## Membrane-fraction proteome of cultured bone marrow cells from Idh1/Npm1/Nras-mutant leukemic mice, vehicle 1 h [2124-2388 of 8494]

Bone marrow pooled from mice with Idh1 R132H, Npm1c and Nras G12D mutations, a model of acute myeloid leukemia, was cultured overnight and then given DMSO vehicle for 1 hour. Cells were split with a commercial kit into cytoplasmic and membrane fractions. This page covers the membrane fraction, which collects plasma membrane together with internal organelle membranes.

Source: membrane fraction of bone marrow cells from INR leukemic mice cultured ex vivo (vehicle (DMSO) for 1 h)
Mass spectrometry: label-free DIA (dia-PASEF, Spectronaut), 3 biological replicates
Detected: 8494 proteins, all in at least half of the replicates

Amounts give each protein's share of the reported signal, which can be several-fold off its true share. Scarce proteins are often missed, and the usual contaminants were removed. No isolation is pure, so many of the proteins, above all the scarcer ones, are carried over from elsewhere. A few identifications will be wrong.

Wdfy4 (WD repeat- and FYVE domain-containing protein 4): 74 ppm, usual location: early endosome and endoplasmic reticulum
Blvra (Biliverdin reductase A): 74 ppm, usual location: cytoplasm and cytosol
Eif4e (Eukaryotic translation initiation factor 4E): 74 ppm, usual location: cytoplasm and p-body
Lemd2 (LEM domain-containing protein 2): 73 ppm, usual location: nucleus and cytoplasm
Clec4e (C-type lectin domain family 4 member E): 73 ppm, usual location: cell membrane and cell projection
Ubl3 (Ubiquitin-like protein 3): 73 ppm, usual location: cell membrane
Mrps6 (Small ribosomal subunit protein bS6m): 73 ppm, usual location: mitochondrion
H2-T23 (H-2 class I histocompatibility antigen, D-37 alpha chain): 73 ppm, usual location: membrane
Mcts1 (Malignant T-cell-amplified sequence 1): 73 ppm, usual location: cytoplasm
Fam136a (Protein FAM136A): 73 ppm
Mtnd5 (NADH-ubiquinone oxidoreductase chain 5): 73 ppm, usual location: mitochondrion
Tra2a (Transformer-2 protein homolog alpha): 73 ppm, usual location: nucleus
Nme3 (Nucleoside diphosphate kinase 3): 73 ppm, usual location: mitochondrion and cytoplasm
Gfer (FAD-linked sulfhydryl oxidase ALR): 73 ppm, usual location: mitochondrion
Mfsd1 (Lysosomal dipeptide transporter MFSD1): 73 ppm, usual location: lysosome
Lpcat2 (Lysophosphatidylcholine acyltransferase 2): 73 ppm, usual location: endoplasmic reticulum and Golgi
Uchl5 (Ubiquitin carboxyl-terminal hydrolase isozyme L5): 73 ppm, usual location: cytoplasm and nucleus
Dnajb12 (DnaJ homolog subfamily B member 12): 73 ppm, usual location: endoplasmic reticulum and nucleus
Tmem106a (Transmembrane protein 106A): 73 ppm, usual location: cell membrane
Sdr39u1 (Epimerase family protein SDR39U1): 73 ppm
Add1 (Alpha-adducin): 73 ppm, usual location: cytoplasm and cytoskeleton
Abcf2 (ATP-binding cassette sub-family F member 2): 73 ppm
Tapbpl (Tapasin-related protein): 73 ppm, usual location: cell membrane and endoplasmic reticulum
Hdhd5 (Haloacid dehalogenase-like hydrolase domain-containing 5): 73 ppm
Tars1 (Threonine--tRNA ligase 1, cytoplasmic): 73 ppm, usual location: cytoplasm
Psmd2 (26S proteasome non-ATPase regulatory subunit 2): 73 ppm
Mrc1 (Macrophage mannose receptor 1): 73 ppm, usual location: endosome membrane and cell membrane
Actn2 (Alpha-actinin-2): 73 ppm, usual location: cytoplasm and myofibril
Rdh14 (Retinol dehydrogenase 14): 73 ppm
Mrpl3 (Large ribosomal subunit protein uL3m): 72 ppm, usual location: mitochondrion
Tsg101 (Tumor susceptibility gene 101 protein): 72 ppm, usual location: cytoplasm and early endosome membrane
Ifnar2 (Interferon alpha/beta receptor 2): 72 ppm, usual location: cell membrane and secreted
Cpne1 (Copine-1): 72 ppm, usual location: nucleus and cytoplasm
Farsa (Phenylalanine--tRNA ligase alpha subunit): 72 ppm, usual location: cytoplasm
Sash3 (SAM and SH3 domain-containing protein 3): 72 ppm
Atp5mc2 (ATP synthase F(0) complex subunit C2, mitochondrial): 72 ppm, usual location: mitochondrion
Clic4 (Chloride intracellular channel protein 4): 72 ppm, usual location: cytoplasm and cytoskeleton
S100a8 (Protein S100-A8): 72 ppm, usual location: secreted and cytoplasm
Psmd5 (26S proteasome non-ATPase regulatory subunit 5): 72 ppm
G3bp2 (Ras GTPase-activating protein-binding protein 2): 72 ppm, usual location: cytoplasm and stress granule
Otub1 (Ubiquitin thioesterase OTUB1): 72 ppm, usual location: cytoplasm
Cwc15 (Spliceosome-associated protein CWC15 homolog): 72 ppm, usual location: nucleus
Cd244 (Natural killer cell receptor 2B4): 72 ppm, usual location: membrane and cell membrane
Mrps5 (Small ribosomal subunit protein uS5m): 72 ppm, usual location: mitochondrion
Ube2j1 (Ubiquitin-conjugating enzyme E2 J1): 72 ppm, usual location: endoplasmic reticulum
Polr2a (DNA-directed RNA polymerase II subunit RPB1): 72 ppm, usual location: nucleus and cytoplasm
Zc3h11a (Zinc finger CCCH domain-containing protein 11A): 72 ppm, usual location: nucleus
Slc2a3 (Solute carrier family 2, facilitated glucose transporter member 3): 72 ppm, usual location: cell membrane and perikaryon
Dcps (m7GpppX diphosphatase): 72 ppm, usual location: cytoplasm and nucleus
Cyp4v2 (Cytochrome P450 4V2): 72 ppm, usual location: endoplasmic reticulum
Nt5c2 (Cytosolic purine 5'-nucleotidase): 72 ppm, usual location: cytoplasm and cytosol
Pnkp (Bifunctional polynucleotide phosphatase/kinase): 72 ppm, usual location: nucleus
Prps2 (Ribose-phosphate pyrophosphokinase 2): 72 ppm
Grhpr (Glyoxylate reductase/hydroxypyruvate reductase): 71 ppm
Sp110 (Sp110 nuclear body protein): 71 ppm, usual location: nucleus
Syne2 (Nesprin-2): 71 ppm, usual location: nucleus and sarcoplasmic reticulum membrane
Mgat1 (Alpha-1,3-mannosyl-glycoprotein 2-beta-N-acetylglucosaminyltransferase): 71 ppm, usual location: Golgi and cytoplasm
Purb (Transcriptional regulator protein Pur-beta): 71 ppm, usual location: nucleus
Prrc1 (Protein PRRC1): 71 ppm, usual location: Golgi and cytoplasm
Pqbp1 (Polyglutamine-binding protein 1): 71 ppm, usual location: nucleus and cytoplasmic granule
Acp2 (Lysosomal acid phosphatase): 71 ppm, usual location: lysosome
Wdr5 (WD repeat-containing protein 5): 71 ppm, usual location: nucleus
Fuca1 (Tissue alpha-L-fucosidase): 71 ppm, usual location: lysosome
Ddx42 (ATP-dependent RNA helicase DDX42): 71 ppm, usual location: cytoplasm and nucleus
Psmd12 (26S proteasome non-ATPase regulatory subunit 12): 71 ppm
Lgmn (Legumain): 71 ppm, usual location: lysosome
Kpna4 (Importin subunit alpha-3): 71 ppm, usual location: cytoplasm and nucleus
Plekho2 (Pleckstrin homology domain-containing family O member 2): 71 ppm
Vac14 (Protein VAC14 homolog): 71 ppm, usual location: endosome membrane and microsome membrane
Nbeal2 (Neurobeachin-like protein 2): 71 ppm, usual location: endoplasmic reticulum
Mff (Mitochondrial fission factor): 71 ppm, usual location: mitochondrion and peroxisome
Zfpl1 (Zinc finger protein-like 1): 71 ppm, usual location: Golgi
Naa15 (N-alpha-acetyltransferase 15, NatA auxiliary subunit): 71 ppm, usual location: cytoplasm and nucleus
Pik3r1 (Phosphatidylinositol 3-kinase regulatory subunit alpha): 70 ppm
Sympk (Symplekin): 70 ppm, usual location: cytoplasm and cytoskeleton
Cnot9 (CCR4-NOT transcription complex subunit 9): 70 ppm, usual location: nucleus and cytoplasm
Gk (Glycerol kinase): 70 ppm, usual location: mitochondrion and nucleus
Prpf4 (U4/U6 small nuclear ribonucleoprotein Prp4): 70 ppm, usual location: nucleus
Tf (Serotransferrin): 70 ppm, usual location: secreted
Snx5 (Sorting nexin-5): 70 ppm, usual location: endosome and early endosome
Vma22 (Vacuolar ATPase assembly protein VMA22): 70 ppm, usual location: endosome and lysosome
Bckdha (2-oxoisovalerate dehydrogenase subunit alpha, mitochondrial): 70 ppm, usual location: mitochondrion
Trnt1 (CCA tRNA nucleotidyltransferase 1, mitochondrial): 70 ppm, usual location: mitochondrion and cytoplasm
Cbfb (Core-binding factor subunit beta): 70 ppm, usual location: nucleus
Rab4a (Ras-related protein Rab-4A): 70 ppm, usual location: membrane and cytoplasm
Tmem87a (Transmembrane protein 87A): 70 ppm, usual location: cell membrane and Golgi
Selenoi (Ethanolaminephosphotransferase 1): 70 ppm, usual location: endoplasmic reticulum
Thoc6 (THO complex subunit 6 homolog): 70 ppm, usual location: nucleus
Psmd1 (26S proteasome non-ATPase regulatory subunit 1): 70 ppm
Ptges2 (Prostaglandin E synthase 2): 70 ppm, usual location: Golgi and nucleus
Cd81 (CD81 antigen): 70 ppm, usual location: cell membrane and basolateral cell membrane
Syvn1 (E3 ubiquitin-protein ligase synoviolin): 70 ppm, usual location: endoplasmic reticulum
Impa2 (Inositol monophosphatase 2): 70 ppm, usual location: cytoplasm
Prrc2c (Protein PRRC2C): 70 ppm, usual location: cytoplasm and stress granule
Bola2 (BolA-like protein 2): 69 ppm, usual location: cytoplasm and nucleus
Arfgef2 (Brefeldin A-inhibited guanine nucleotide-exchange protein 2): 69 ppm, usual location: cytoplasm and membrane
Akr7a2 (Aflatoxin B1 aldehyde reductase member 2): 69 ppm, usual location: mitochondrion and Golgi
L2hgdh (L-2-hydroxyglutarate dehydrogenase, mitochondrial): 69 ppm, usual location: mitochondrion
Slc25a17 (Peroxisomal membrane protein PMP34): 69 ppm, usual location: cytoplasm and peroxisome
Ankle2 (Ankyrin repeat and LEM domain-containing protein 2): 69 ppm, usual location: endoplasmic reticulum
Mrpl28 (Large ribosomal subunit protein bL28m): 69 ppm, usual location: mitochondrion
Snx1 (Sorting nexin-1): 69 ppm, usual location: endosome membrane and Golgi
Aif1 (Allograft inflammatory factor 1): 69 ppm, usual location: cytoplasm and cytoskeleton
Mrpl39 (Large ribosomal subunit protein mL39): 69 ppm, usual location: mitochondrion
Rnaseh2b (Ribonuclease H2 subunit B): 69 ppm, usual location: nucleus
Malt1 (Mucosa-associated lymphoid tissue lymphoma translocation protein 1 homolog): 69 ppm, usual location: cytoplasm and perinuclear region
Baz1b (Tyrosine-protein kinase BAZ1B): 69 ppm, usual location: nucleus
Asph (Aspartyl/asparaginyl beta-hydroxylase): 69 ppm, usual location: endoplasmic reticulum and sarcoplasmic reticulum membrane
Got1 (Aspartate aminotransferase, cytoplasmic): 69 ppm, usual location: cytoplasm
Mrpl10 (Large ribosomal subunit protein uL10m): 69 ppm, usual location: mitochondrion
Gpr108 (Protein GPR108): 69 ppm, usual location: Golgi
Capn2 (Calpain-2 catalytic subunit): 69 ppm, usual location: cytoplasm and cell membrane
RTRAF (RNA transcription, translation and transport factor protein): 68 ppm, usual location: nucleus and cytoplasm
Gcat (2-amino-3-ketobutyrate coenzyme A ligase, mitochondrial): 68 ppm, usual location: mitochondrion and nucleus
Tpm2 (Tropomyosin beta chain): 68 ppm, usual location: cytoplasm and cytoskeleton
Fut8 (Alpha-(1,6)-fucosyltransferase): 68 ppm, usual location: Golgi
Vps26b (Vacuolar protein sorting-associated protein 26B): 68 ppm, usual location: cytoplasm and membrane
Sbds (Ribosome maturation protein SBDS): 68 ppm, usual location: cytoplasm and nucleus
Reps1 (RalBP1-associated Eps domain-containing protein 1): 68 ppm, usual location: membrane and clathrin-coated pit
Pam16 (Mitochondrial import inner membrane translocase subunit TIM16): 68 ppm, usual location: mitochondrion
Mki67 (Proliferation marker protein Ki-67): 68 ppm, usual location: chromosome and nucleus
Slc39a11 (Zinc transporter ZIP11): 68 ppm, usual location: cell membrane and nucleus
Rbpj (Recombining binding protein suppressor of hairless): 68 ppm, usual location: nucleus and cytoplasm
Mgat2 (Alpha-1,6-mannosyl-glycoprotein 2-beta-N-acetylglucosaminyltransferase): 68 ppm, usual location: Golgi
Sdhaf2 (Succinate dehydrogenase assembly factor 2, mitochondrial): 68 ppm, usual location: mitochondrion
Fam219a (Protein FAM219A): 68 ppm
Tfb1m (Dimethyladenosine transferase 1, mitochondrial): 68 ppm, usual location: mitochondrion
Rbm7 (RNA-binding protein 7): 68 ppm, usual location: nucleus and nucleoplasm
Thoc5 (THO complex subunit 5 homolog): 67 ppm, usual location: nucleus and cytoplasm
Nt5c (5'(3')-deoxyribonucleotidase, cytosolic type): 67 ppm, usual location: cytoplasm
Txnrd1 (Thioredoxin reductase 1, cytoplasmic): 67 ppm, usual location: cytoplasm
Stat5a (Signal transducer and activator of transcription 5A): 67 ppm, usual location: cytoplasm and nucleus
Dctn1 (Dynactin subunit 1): 67 ppm, usual location: cytoplasm and cytoskeleton
Nrp1 (Neuropilin-1): 67 ppm, usual location: mitochondrion and cell membrane
Abcf1 (ATP-binding cassette sub-family F member 1): 67 ppm, usual location: cytoplasm and nucleus
Bcas2 (Pre-mRNA-splicing factor SPF27): 67 ppm, usual location: nucleus and nucleolus
Osbpl11 (Oxysterol-binding protein-related protein 11): 67 ppm, usual location: late endosome membrane and Golgi
Psmc4 (26S proteasome regulatory subunit 6B): 67 ppm, usual location: cytoplasm and nucleus
Rab7b (Ras-related protein Rab-7b): 67 ppm, usual location: late endosome and lysosome
Micos13 (MICOS complex subunit MIC13): 67 ppm, usual location: mitochondrion
Eloc (Elongin-C): 67 ppm, usual location: nucleus
Rnmt (mRNA cap guanine-N(7) methyltransferase): 67 ppm, usual location: nucleus
Txndc15 (Thioredoxin domain-containing protein 15): 67 ppm, usual location: cell projection and cilium membrane
Nrde2 (Nuclear exosome regulator NRDE2): 67 ppm, usual location: nucleus and nucleolus
Mospd2 (Motile sperm domain-containing protein 2): 67 ppm, usual location: endoplasmic reticulum
Foxred2 (FAD-dependent oxidoreductase domain-containing protein 2): 67 ppm, usual location: endoplasmic reticulum
Ddx46 (Probable ATP-dependent RNA helicase DDX46): 67 ppm, usual location: nucleus and cajal body
Epn1 (Epsin-1): 67 ppm, usual location: cytoplasm and cell membrane
Usp7 (Ubiquitin carboxyl-terminal hydrolase 7): 67 ppm, usual location: nucleus and cytoplasm
Nup214 (Nuclear pore complex protein Nup214): 67 ppm, usual location: nucleus and nuclear pore complex
Icoslg (ICOS ligand): 67 ppm, usual location: cell membrane
Pcmt1 (Protein-L-isoaspartate(D-aspartate) O-methyltransferase): 67 ppm, usual location: cytoplasm and cytosol
Rmdn1 (Regulator of microtubule dynamics protein 1): 67 ppm, usual location: cytoplasm and cytoskeleton
Cdkn2aip (CDKN2A-interacting protein): 67 ppm, usual location: nucleus and nucleoplasm
Add3 (Gamma-adducin): 67 ppm, usual location: cytoplasm and cytoskeleton
Smarcc2 (SWI/SNF complex subunit SMARCC2): 66 ppm, usual location: nucleus
Cpq (Carboxypeptidase Q): 66 ppm, usual location: endoplasmic reticulum and Golgi
B4galt1 (Beta-1,4-galactosyltransferase 1): 66 ppm, usual location: Golgi and cell membrane
Rala (Ras-related protein Ral-A): 66 ppm, usual location: cell membrane and cleavage furrow
Psmd13 (26S proteasome non-ATPase regulatory subunit 13): 66 ppm
Cd37 (Leukocyte antigen CD37): 66 ppm, usual location: cell membrane
Dhrsx (Polyprenol dehydrogenase): 66 ppm, usual location: lipid droplet and secreted
Marcks (Myristoylated alanine-rich C-kinase substrate): 66 ppm, usual location: cell membrane and cytoplasm
Itgav (Integrin alpha-V): 66 ppm, usual location: cell membrane and cell junction
Gcn1 (Stalled ribosome sensor GCN1): 66 ppm, usual location: cytoplasm
Ipo4 (Importin-4): 66 ppm, usual location: cytoplasm and nucleus
Mrpl37 (Large ribosomal subunit protein mL37): 66 ppm, usual location: mitochondrion
P2rx1 (P2X purinoceptor 1): 66 ppm, usual location: cell membrane
Lclat1 (Lysocardiolipin acyltransferase 1): 66 ppm, usual location: endoplasmic reticulum
Map1s (Microtubule-associated protein 1S): 66 ppm, usual location: nucleus and cytoplasm
Ndufb2 (NADH dehydrogenase [ubiquinone] 1 beta subcomplex subunit 2, mitochondrial): 66 ppm, usual location: mitochondrion
Gnb3 (Guanine nucleotide-binding protein G(I)/G(S)/G(T) subunit beta-3): 66 ppm
Hip1 (Huntingtin-interacting protein 1): 66 ppm, usual location: cytoplasm and nucleus
Mrpl49 (Large ribosomal subunit protein mL49): 66 ppm, usual location: mitochondrion
Pdcd4 (Programmed cell death protein 4): 66 ppm, usual location: nucleus and cytoplasm
Naaa (N-acylethanolamine-hydrolyzing acid amidase): 66 ppm, usual location: lysosome and membrane
Ints1 (Integrator complex subunit 1): 66 ppm, usual location: nucleus
Trmt10c (tRNA methyltransferase 10 homolog C): 66 ppm, usual location: mitochondrion
Nat10 (RNA cytidine acetyltransferase): 66 ppm, usual location: nucleus and nucleolus
Sf3b4 (Splicing factor 3B subunit 4): 66 ppm, usual location: nucleus
Mical1 ([F-actin]-monooxygenase MICAL1): 66 ppm, usual location: cytoplasm and cytoskeleton
Dync1i2 (Cytoplasmic dynein 1 intermediate chain 2): 66 ppm, usual location: cytoplasm and cytoskeleton
Fxn (Frataxin, mitochondrial): 66 ppm, usual location: mitochondrion and cytoplasm
Mrpl11 (Large ribosomal subunit protein uL11m): 66 ppm, usual location: mitochondrion
Ptcd2 (Pentatricopeptide repeat-containing protein 2, mitochondrial): 66 ppm, usual location: mitochondrion
Exog (Nuclease EXOG, mitochondrial): 66 ppm, usual location: mitochondrion
Galk1 (Galactokinase): 66 ppm
Myh2 (Myosin-2): 66 ppm, usual location: cytoplasm and myofibril
Ptgs1 (Prostaglandin G/H synthase 1): 66 ppm, usual location: microsome membrane and endoplasmic reticulum
Dhx30 (ATP-dependent RNA helicase DHX30): 66 ppm, usual location: cytoplasm and mitochondrion
Ppp2ca (Serine/threonine-protein phosphatase 2A catalytic subunit alpha isoform): 66 ppm, usual location: cytoplasm and nucleus
Osbp (Oxysterol-binding protein 1): 66 ppm, usual location: cytoplasm and cytosol
Slc36a1 (Proton-coupled amino acid transporter 1): 66 ppm, usual location: cell membrane and apical cell membrane
Fastkd2 (FAST kinase domain-containing protein 2, mitochondrial): 66 ppm, usual location: mitochondrion
Nup133 (Nuclear pore complex protein Nup133): 66 ppm, usual location: nucleus and nuclear pore complex
Neu1 (Sialidase-1): 66 ppm, usual location: lysosome and cell membrane
Mrpl15 (Large ribosomal subunit protein uL15m): 65 ppm, usual location: mitochondrion
Vps13c (Intermembrane lipid transfer protein VPS13C): 65 ppm, usual location: mitochondrion and lipid droplet
Ecsit (Evolutionarily conserved signaling intermediate in Toll pathway, mitochondrial): 65 ppm, usual location: cytoplasm and nucleus
Psmd6 (26S proteasome non-ATPase regulatory subunit 6): 65 ppm
Stard3nl (STARD3 N-terminal-like protein): 65 ppm, usual location: late endosome membrane
Prx (Periaxin): 65 ppm, usual location: cell membrane and cell junction
Ogfod3 (2-oxoglutarate and iron-dependent oxygenase domain-containing protein 3): 65 ppm, usual location: membrane
Prxl2a (Peroxiredoxin-like 2A): 65 ppm, usual location: cytoplasm and secreted
Mrpl44 (Large ribosomal subunit protein mL44): 65 ppm, usual location: mitochondrion
Dpagt1 (UDP-N-acetylglucosamine--dolichyl-phosphate N-acetylglucosaminephosphotransferase): 65 ppm, usual location: endoplasmic reticulum
Stat6 (Signal transducer and transcription activator 6): 65 ppm, usual location: cytoplasm and nucleus
Smarcb1 (SWI/SNF-related matrix-associated actin-dependent regulator of chromatin subfamily B member 1): 65 ppm, usual location: nucleus
Qdpr (Dihydropteridine reductase): 65 ppm
Ormdl1 (ORM1-like protein 1): 65 ppm, usual location: endoplasmic reticulum
Cox20 (Cytochrome c oxidase assembly protein COX20, mitochondrial): 65 ppm, usual location: mitochondrion
Pfkp (ATP-dependent 6-phosphofructokinase, platelet type): 65 ppm, usual location: cytoplasm
Srek1 (Splicing regulatory glutamine/lysine-rich protein 1): 65 ppm, usual location: nucleus
Mix23 (Protein MIX23): 65 ppm
Cab39 (Calcium-binding protein 39): 65 ppm, usual location: cytoplasm
Lamtor3 (Ragulator complex protein LAMTOR3): 65 ppm, usual location: late endosome membrane
Lsm2 (U6 snRNA-associated Sm-like protein LSm2): 65 ppm, usual location: nucleus
Tars2 (Threonine--tRNA ligase, mitochondrial): 64 ppm, usual location: mitochondrion
Mrpl43 (Large ribosomal subunit protein mL43): 64 ppm, usual location: mitochondrion
Ptprcap (Protein tyrosine phosphatase receptor type C-associated protein): 64 ppm, usual location: membrane
Tom1 (Target of Myb1 membrane trafficking protein): 64 ppm, usual location: cytoplasm and endosome membrane
Commd2 (COMM domain-containing protein 2): 64 ppm, usual location: cytoplasm
Usp39 (Ubiquitin carboxyl-terminal hydrolase 39): 64 ppm, usual location: nucleus
Sp100 (Nuclear autoantigen Sp-100): 64 ppm, usual location: nucleus and pml body
Lsm8 (U6 snRNA-associated Sm-like protein LSm8): 64 ppm, usual location: nucleus
Stat3 (Signal transducer and activator of transcription 3): 64 ppm, usual location: cytoplasm and nucleus
Kpna6 (Importin subunit alpha-7): 64 ppm, usual location: cytoplasm
Arhgap30 (Rho GTPase-activating protein 30): 64 ppm, usual location: cytoplasmic vesicle
Cherp (Calcium homeostasis endoplasmic reticulum protein): 64 ppm, usual location: cytoplasm and perinuclear region
Psmb9 (Proteasome subunit beta type-9): 64 ppm, usual location: cytoplasm and nucleus
Osbpl5 (Oxysterol-binding protein-related protein 5): 64 ppm, usual location: endoplasmic reticulum
Kctd9 (BTB/POZ domain-containing protein KCTD9): 64 ppm
Ano10 (Anoctamin-10): 64 ppm, usual location: cell membrane
Cox15 (Heme A synthase COX15): 64 ppm, usual location: mitochondrion
FAM120A (Constitutive coactivator of PPAR-gamma-like protein 1): 64 ppm, usual location: cytoplasm and cell membrane
Pfdn2 (Prefoldin subunit 2): 64 ppm, usual location: nucleus and cytoplasm
Sod1 (Superoxide dismutase [Cu-Zn]): 64 ppm, usual location: cytoplasm and nucleus
Bag6 (Large proline-rich protein BAG6): 64 ppm, usual location: cytoplasm and cytosol
Ltf (Lactotransferrin): 64 ppm, usual location: secreted and cytoplasmic granule
Nploc4 (Nuclear protein localization protein 4 homolog): 64 ppm, usual location: cytoplasm and cytosol
Mapkapk3 (MAP kinase-activated protein kinase 3): 64 ppm, usual location: nucleus and cytoplasm
Ube2g2 (Ubiquitin-conjugating enzyme E2 G2): 63 ppm, usual location: endoplasmic reticulum and lipid droplet
Tmem165 (Putative divalent cation/proton antiporter TMEM165): 63 ppm, usual location: Golgi
Cbr4 (3-oxoacyl-[acyl-carrier-protein] reductase): 63 ppm, usual location: mitochondrion
Coq6 (Ubiquinone biosynthesis monooxygenase COQ6, mitochondrial): 63 ppm, usual location: mitochondrion and Golgi
Coq4 (Ubiquinone biosynthesis protein COQ4 homolog, mitochondrial): 63 ppm, usual location: mitochondrion
Lck (Proto-oncogene tyrosine-protein kinase LCK): 63 ppm, usual location: cell membrane and cytoplasm
Fnbp1 (Formin-binding protein 1): 63 ppm, usual location: cytoplasm and cytoskeleton
Top1 (DNA topoisomerase 1): 63 ppm, usual location: nucleus and nucleolus
Tspan14 (Tetraspanin-14): 63 ppm, usual location: cell membrane
Iars1 (Isoleucine--tRNA ligase, cytoplasmic): 63 ppm, usual location: cytoplasm and cytosol
Slc25a25 (Mitochondrial adenyl nucleotide antiporter SLC25A25): 63 ppm, usual location: mitochondrion
Peds1 (Plasmanylethanolamine desaturase 1): 63 ppm, usual location: endoplasmic reticulum
Nagk (N-acetyl-D-glucosamine kinase): 63 ppm
Wars1 (Tryptophan--tRNA ligase, cytoplasmic): 63 ppm, usual location: cytoplasm
Pi4ka (Phosphatidylinositol 4-kinase alpha): 63 ppm, usual location: cytoplasm and cell membrane
Exosc8 (Exosome complex component RRP43): 63 ppm, usual location: cytoplasm and nucleus
Ahctf1 (Protein ELYS): 63 ppm, usual location: chromosome and centromere
Hs1bp3 (HCLS1-binding protein 3): 63 ppm
Acyp1 (Acylphosphatase-1): 63 ppm
Wdr43 (WD repeat-containing protein 43): 63 ppm, usual location: nucleus and nucleolus
Thy1 (Thy-1 membrane glycoprotein): 63 ppm, usual location: cell membrane
FRRS1 (Ferric-chelate reductase 1): 63 ppm, usual location: membrane
Ddx18 (ATP-dependent RNA helicase DDX18): 63 ppm, usual location: nucleus and nucleolus
Usp14 (Ubiquitin carboxyl-terminal hydrolase 14): 63 ppm, usual location: cytoplasm and cell membrane